Amuc_1970 Vitamin B12-dependent ribonucleotide reductase, Akkermansia muciniphila

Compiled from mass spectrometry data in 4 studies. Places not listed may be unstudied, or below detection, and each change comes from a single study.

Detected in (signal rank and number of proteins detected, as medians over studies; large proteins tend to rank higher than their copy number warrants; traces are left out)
• cultured cells	rank 79 of 1100 (2 studies, 23 to 140)
• feces (Mus musculus with Bacteroides caecimuris with Akkermansia muciniphila)	rank 2100 of 3900 (1 study)

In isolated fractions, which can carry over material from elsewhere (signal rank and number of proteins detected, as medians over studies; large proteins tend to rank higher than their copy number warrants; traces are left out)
• cultured cells, extracellular vesicles	rank 87 of 1200 (1 study)
• cultured cells, EV-free supernatant	rank 280 of 1000 (1 study)

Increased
• feces of gnotobiotic mice colonized with Bacteroides caecimuris | added Akkermansia muciniphila vs Bacteroides caecimuris alone, in control mice | quantified only in wild type, +Akkermansia (n=6)
• feces of gnotobiotic mice colonized with Bacteroides caecimuris | added Akkermansia muciniphila vs Bacteroides caecimuris alone, in Hsp60-deleted mice | quantified only in Hsp60 deletion, +Akkermansia (n=6)

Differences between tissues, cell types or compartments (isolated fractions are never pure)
• secreted fractions of Akkermansia muciniphila culture medium | extracellular vesicles vs EV-free supernatant | 1.9-fold higher (n=3)